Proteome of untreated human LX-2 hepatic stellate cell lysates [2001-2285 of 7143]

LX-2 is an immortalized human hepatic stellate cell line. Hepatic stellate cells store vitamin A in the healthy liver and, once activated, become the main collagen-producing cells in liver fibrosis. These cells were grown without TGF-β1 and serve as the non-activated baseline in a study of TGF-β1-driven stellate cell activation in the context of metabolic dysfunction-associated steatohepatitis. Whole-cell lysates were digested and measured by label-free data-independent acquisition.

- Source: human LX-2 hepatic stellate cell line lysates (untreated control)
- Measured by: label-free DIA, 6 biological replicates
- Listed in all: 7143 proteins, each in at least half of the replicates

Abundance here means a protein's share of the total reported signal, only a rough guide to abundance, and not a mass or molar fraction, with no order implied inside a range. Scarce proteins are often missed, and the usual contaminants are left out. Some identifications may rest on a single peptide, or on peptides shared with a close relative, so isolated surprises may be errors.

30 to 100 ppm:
- ABI1 Abl interactor 1
- ACOT13 Acyl-coenzyme A thioesterase 13
- ACY1 Aminoacylase-1
- ADI1 Acireductone dioxygenase
- AFDN Afadin
- AGK Acylglycerol kinase, mitochondrial
- AIFM1 Apoptosis-inducing factor 1, mitochondrial
- ALDH16A1 Aldehyde dehydrogenase family 16 member A1
- ALDH1B1 Aldehyde dehydrogenase X, mitochondrial
- AMPD2 AMP deaminase 2
- ANKHD1 Ankyrin repeat and KH domain-containing protein 1
- ANKLE2 Ankyrin repeat and LEM domain-containing protein 2
- ANO6 Anoctamin-6
- AP1S2 AP-1 complex subunit sigma-2
- AP2A2 AP-2 complex subunit alpha-2
- APOO MICOS complex subunit MIC26
- APPL1 DCC-interacting protein 13-alpha
- ARL8A ADP-ribosylation factor-like protein 8A
- ARPC1A Actin-related protein 2/3 complex subunit 1A
- ARPC5L Actin-related protein 2/3 complex subunit 5-like protein
- ASPH Aspartyl/asparaginyl beta-hydroxylase
- ATG2A Autophagy-related protein 2 homolog A
- ATL2 Atlastin-2
- ATP5MJ ATP synthase F(0) complex subunit j, mitochondrial
- ATP5PF ATP synthase peripheral stalk subunit F6, mitochondrial
- ATP6V0D1 V-type proton ATPase subunit d 1
- BICD2 Protein bicaudal D homolog 2
- BNIP1 Vesicle transport protein SEC20
- BRD4 Bromodomain-containing protein 4
- C11orf98 Uncharacterized protein C11orf98
- CARD16 Caspase recruitment domain-containing protein 16
- CAVIN3 Caveolae-associated protein 3
- CC2D1B Coiled-coil and C2 domain-containing protein 1B
- CCDC22 Coiled-coil domain-containing protein 22
- CCDC50 Coiled-coil domain-containing protein 50
- CD82 CD82 antigen
- CDC73 Parafibromin
- CDKN2AIPNL CDKN2AIP N-terminal-like protein
- CDS2 Phosphatidate cytidylyltransferase 2
- CEP55 Centrosomal protein of 55 kDa
- CHMP1B Charged multivesicular body protein 1b
- CHMP2A Charged multivesicular body protein 2a
- CHP1 Calcineurin B homologous protein 1
- CKS2 Cyclin-dependent kinases regulatory subunit 2
- CLASP2 CLIP-associating protein 2
- CLPTM1L Lipid scramblase CLPTM1L
- CLUH Clustered mitochondria protein homolog
- CNOT1 CCR4-NOT transcription complex subunit 1
- COASY Bifunctional coenzyme A synthase
- COMMD8 COMM domain-containing protein 8
- COPRS Coordinator of PRMT5 and differentiation stimulator
- COPS7B COP9 signalosome complex subunit 7b
- COX6B1 Cytochrome c oxidase subunit 6B1
- CPNE2 Copine-2
- CRNKL1 Crooked neck-like protein 1
- CTSL Procathepsin L
- CUL1 Cullin-1
- DAPK3 Death-associated protein kinase 3
- DCXR L-xylulose reductase
- DDX24 ATP-dependent RNA helicase DDX24
- DDX47 Probable ATP-dependent RNA helicase DDX47
- DERL1 Derlin-1
- DIABLO Diablo IAP-binding mitochondrial protein
- DIS3 Exosome complex exonuclease RRP44
- DNAAF5 Dynein axonemal assembly factor 5
- DNAJA3 DnaJ homolog subfamily A member 3, mitochondrial
- DNM1 Dynamin-1
- DOCK10 Dedicator of cytokinesis protein 10
- DOCK9 Dedicator of cytokinesis protein 9
- DPM1 Dolichol-phosphate mannosyltransferase subunit 1
- ECM1 Extracellular matrix protein 1
- EDC4 Enhancer of mRNA-decapping protein 4
- EIF2B1 Translation initiation factor eIF2B subunit alpha
- EIF4EBP1 Eukaryotic translation initiation factor 4E-binding protein 1
- EMC2 ER membrane protein complex subunit 2
- EMG1 Ribosomal RNA small subunit methyltransferase NEP1
- EML4 Echinoderm microtubule-associated protein-like 4
- ERLIN2 Erlin-2
- ERMP1 Endoplasmic reticulum metallopeptidase 1
- EXOC2 Exocyst complex component 2
- EXOC5 Exocyst complex component 5
- EXOSC4 Exosome complex component RRP41
- EXOSC9 Exosome complex component RRP45
- F11R Junctional adhesion molecule A
- F2R Proteinase-activated receptor 1
- FAHD1 Oxaloacetate tautomerase FAHD1, mitochondrial
- FLOT2 Flotillin-2
- FOXRED1 FAD-dependent oxidoreductase domain-containing protein 1
- FRMD6 FERM domain-containing protein 6
- FSTL1 Follistatin-related protein 1
- GATAD2B Transcriptional repressor p66-beta
- GATD3 Glutamine amidotransferase-like class 1 domain-containing protein 3, mitochondrial
- GFM1 Elongation factor G, mitochondrial
- GFUS GDP-L-fucose synthase
- GGH Gamma-glutamyl hydrolase
- GIT2 ARF GTPase-activating protein GIT2
- GLCE D-glucuronyl C5-epimerase
- GLRX Glutaredoxin-1
- GLRX5 Glutaredoxin-related protein 5, mitochondrial
- GLUL Glutamine synthetase
- GM2A Ganglioside GM2 activator
- GMPR2 GMP reductase 2
- GNAI1 Guanine nucleotide-binding protein G(i) subunit alpha-1
- GORASP2 Golgi reassembly-stacking protein 2
- GPALPP1 GPALPP motifs-containing protein 1
- GPD2 Glycerol-3-phosphate dehydrogenase, mitochondrial
- GPX8 Probable glutathione peroxidase 8
- GSDME Gasdermin-E
- GSTT2B Glutathione S-transferase theta-2B
- GTF2F1 General transcription factor IIF subunit 1
- GUF1 Translation factor GUF1, mitochondrial
- H2BC20P/H2BC19P Putative histone H2B type 2-C
- HBS1L HBS1-like protein
- HEXA Beta-hexosaminidase subunit alpha
- HIBCH 3-hydroxyisobutyryl-CoA hydrolase, mitochondrial
- HMGA1 High mobility group protein HMG-I/HMG-Y
- HSPA13 Heat shock 70 kDa protein 13
- IARS2 Isoleucine--tRNA ligase, mitochondrial
- IGF2 Insulin-like growth factor 2
- INPP5F Phosphatidylinositide phosphatase SAC2
- IRF3 Interferon regulatory factor 3
- IST1 IST1 homolog
- ITGA6 Integrin alpha-6
- L3HYPDH Trans-3-hydroxy-L-proline dehydratase
- LIMD1 LIM domain-containing protein 1
- LNPEP Leucyl-cystinyl aminopeptidase
- LPIN1 Phosphatidate phosphatase LPIN1
- LSM2 U6 snRNA-associated Sm-like protein LSm2
- LYPLA2 Acyl-protein thioesterase 2
- MCFD2 Multiple coagulation factor deficiency protein 2
- ME2 NAD-dependent malic enzyme, mitochondrial
- METAP1 Methionine aminopeptidase 1
- MFSD10 Major facilitator superfamily domain-containing protein 10
- MMAB Corrinoid adenosyltransferase MMAB
- MOB3A MOB kinase activator 3A
- MPST 3-mercaptopyruvate sulfurtransferase
- MRE11 Double-strand break repair protein MRE11
- MRPL58 Large ribosomal subunit protein mL62
- MRPS2 Small ribosomal subunit protein uS2m
- MRPS23 Small ribosomal subunit protein mS23
- MRTO4 mRNA turnover protein 4 homolog
- MTAP S-methyl-5'-thioadenosine phosphorylase
- MTCH2 Mitochondrial carrier homolog 2
- MTDH Protein LYRIC
- MTHFD1L Monofunctional C1-tetrahydrofolate synthase, mitochondrial
- MTHFD2 Bifunctional methylenetetrahydrofolate dehydrogenase/cyclohydrolase, mitochondrial
- MYO1E Unconventional myosin-Ie
- NAE1 NEDD8-activating enzyme E1 regulatory subunit
- NAPG Gamma-soluble NSF attachment protein
- NCBP2 Nuclear cap-binding protein subunit 2
- NCEH1 Neutral cholesterol ester hydrolase 1
- NCSTN Nicastrin
- NDC80 Kinetochore protein NDC80 homolog
- NDE1 Nuclear distribution protein nudE homolog 1
- NDRG1 Protein NDRG1
- NDUFA13 NADH dehydrogenase [ubiquinone] 1 alpha subcomplex subunit 13
- NDUFA9 NADH dehydrogenase [ubiquinone] 1 alpha subcomplex subunit 9, mitochondrial
- NDUFB10 NADH dehydrogenase [ubiquinone] 1 beta subcomplex subunit 10
- NDUFS6 NADH dehydrogenase [ubiquinone] iron-sulfur protein 6, mitochondrial
- NDUFV1 NADH dehydrogenase [ubiquinone] flavoprotein 1, mitochondrial
- NDUFV2 NADH dehydrogenase [ubiquinone] flavoprotein 2, mitochondrial
- NELFA Negative elongation factor A
- NFKB1 Nuclear factor NF-kappa-B p105 subunit
- NIPBL Nipped-B-like protein
- NOLC1 Nucleolar and coiled-body phosphoprotein 1
- NQO2 Ribosyldihydronicotinamide dehydrogenase [quinone]
- NRGN Neurogranin
- NUDCD1 NudC domain-containing protein 1
- NUF2 Kinetochore protein Nuf2
- NUP214 Nuclear pore complex protein Nup214
- OCIAD1 OCIA domain-containing protein 1
- OGFR Opioid growth factor receptor
- OSBPL11 Oxysterol-binding protein-related protein 11
- OSGEP tRNA N6-adenosine threonylcarbamoyltransferase
- P3H1 Prolyl 3-hydroxylase 1
- PABIR2 PABIR family member 2
- PARN Poly(A)-specific ribonuclease PARN
- PAWR PRKC apoptosis WT1 regulator protein
- PBDC1 Protein PBDC1
- PDCD10 Programmed cell death protein 10
- PDCD4 Programmed cell death protein 4
- PDCL3 Phosducin-like protein 3
- PDPR Pyruvate dehydrogenase phosphatase regulatory subunit, mitochondrial
- PDXDC1 Pyridoxal-dependent decarboxylase domain-containing protein 1
- PEG10 Retrotransposon-derived protein PEG10
- PHKB Phosphorylase b kinase regulatory subunit beta
- PIP4K2C Phosphatidylinositol 5-phosphate 4-kinase type-2 gamma
- PITHD1 PITH domain-containing protein 1
- PITPNA Phosphatidylinositol transfer protein alpha isoform
- PLOD1 Procollagen-lysine,2-oxoglutarate 5-dioxygenase 1
- PML Protein PML
- PMM2 Phosphomannomutase 2
- PMPCA Mitochondrial-processing peptidase subunit alpha
- POLD2 DNA polymerase delta subunit 2
- POLE3 DNA polymerase epsilon subunit 3
- POLR2E DNA-directed RNA polymerases I, II, and III subunit RPABC1
- PPFIBP1 Liprin-beta-1
- PPID Peptidyl-prolyl cis-trans isomerase D
- PPM1F Protein phosphatase 1F
- PPP2R1B Serine/threonine-protein phosphatase 2A 65 kDa regulatory subunit A beta isoform
- PPP4C Serine/threonine-protein phosphatase 4 catalytic subunit
- PPP4R1 Serine/threonine-protein phosphatase 4 regulatory subunit 1
- PRIM2 DNA primase large subunit
- PRPF31 U4/U6 small nuclear ribonucleoprotein Prp31
- PRPF38B Pre-mRNA-splicing factor 38B
- PRPF4 U4/U6 small nuclear ribonucleoprotein Prp4
- PTGES2 Prostaglandin E synthase 2
- RAB11FIP5 Rab11 family-interacting protein 5
- RAB1A Ras-related protein Rab-1A
- RABL6 Rab-like protein 6
- RB1 Retinoblastoma-associated protein
- RBM4 RNA-binding protein 4
- RBM8A RNA-binding protein 8A
- RER1 Protein RER1
- RIN1 Ras and Rab interactor 1
- RNASEH2B Ribonuclease H2 subunit B
- RNASEH2C Ribonuclease H2 subunit C
- ROMO1 Reactive oxygen species modulator 1
- RPS6KA1 Ribosomal protein S6 kinase alpha-1
- RPS6KA4 Ribosomal protein S6 kinase alpha-4
- SAMD9 Sterile alpha motif domain-containing protein 9
- SASS6 Spindle assembly abnormal protein 6 homolog
- SDCBP Syntenin-1
- SEC23IP SEC23-interacting protein
- SERPINB8 Serpin B8
- SFRP1 Secreted frizzled-related protein 1
- SLC30A7 Zinc transporter 7
- SLC35B2 Adenosine 3'-phospho 5'-phosphosulfate transporter 1
- SMAD3 Mothers against decapentaplegic homolog 3
- SMARCB1 SWI/SNF-related matrix-associated actin-dependent regulator of chromatin subfamily B member 1
- SMTN Smoothelin
- SMURF1 E3 ubiquitin-protein ligase SMURF1
- SNRPB2 U2 small nuclear ribonucleoprotein B''
- SNRPC U1 small nuclear ribonucleoprotein C
- SNTA1 Alpha-1-syntrophin
- STAT3 Signal transducer and activator of transcription 3
- STAT6 Signal transducer and activator of transcription 6
- STOML3 Stomatin-like protein 3
- STRN Striatin
- STXBP3 Syntaxin-binding protein 3
- TAOK1 Serine/threonine-protein kinase TAO1
- TAP1 Antigen peptide transporter 1
- TBC1D17 TBC1 domain family member 17
- TBC1D5 TBC1 domain family member 5
- TBC1D9B TBC1 domain family member 9B
- TCEAL3 Transcription elongation factor A protein-like 3
- TCOF1 Treacle protein
- THBS1 Thrombospondin-1
- THOP1 Thimet oligopeptidase
- TIMM50 Mitochondrial import inner membrane translocase subunit TIM50
- TLE1 Transducin-like enhancer protein 1
- TOLLIP Toll-interacting protein
- TOMM40 Mitochondrial import receptor subunit TOM40 homolog
- TOMM6 Mitochondrial import receptor subunit TOM6 homolog
- TOP2A DNA topoisomerase 2-alpha
- TP53BP1 TP53-binding protein 1
- TP53I3 Quinone oxidoreductase PIG3
- TPD52 Tumor protein D52
- TRADD Tumor necrosis factor receptor type 1-associated DEATH domain protein
- TSR2 Pre-rRNA-processing protein TSR2 homolog
- TTC9C Tetratricopeptide repeat protein 9C
- TUBAL3 Tubulin alpha chain-like 3
- UBA3 NEDD8-activating enzyme E1 catalytic subunit
- UBAP2L Ubiquitin-associated protein 2-like
- UBE2A Ubiquitin-conjugating enzyme E2 A
- UBE2C Ubiquitin-conjugating enzyme E2 C
- UBE2O (E3-independent) E2 ubiquitin-conjugating enzyme
- UBFD1 Ubiquitin domain-containing protein UBFD1
- UBTF Nucleolar transcription factor 1
- UCHL5 Ubiquitin carboxyl-terminal hydrolase isozyme L5
- UFC1 Ubiquitin-fold modifier-conjugating enzyme 1
- UFL1 E3 UFM1-protein ligase 1
- URM1 Ubiquitin-related modifier 1
- USP39 Ubiquitin carboxyl-terminal hydrolase 39
- USP7 Ubiquitin carboxyl-terminal hydrolase 7
- VAC14 Protein VAC14 homolog
- VAMP5 Vesicle-associated membrane protein 5
- VPS28 Vacuolar protein sorting-associated protein 28 homolog
- WASF2 Actin-binding protein WASF2
- WDR44 WD repeat-containing protein 44
- WDR5 WD repeat-containing protein 5
- WDR6 tRNA (34-2'-O)-methyltransferase regulator WDR6
- WNK1 Serine/threonine-protein kinase WNK1
- YBX3 Y-box-binding protein 3
- ZFP91 E3 ubiquitin-protein ligase ZFP91